hmgn1 – High-mobility group nucleosome binding domain 1 in Xenopus tropicalis

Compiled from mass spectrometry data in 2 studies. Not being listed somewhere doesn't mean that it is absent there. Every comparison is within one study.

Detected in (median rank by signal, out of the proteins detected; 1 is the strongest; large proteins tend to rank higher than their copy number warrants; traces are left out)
- toe tip; #980 of 2300 (1 study)
- embryo; #940 of 1900 (1 study)
- toe tip with claw; #1100 of 2100 (1 study)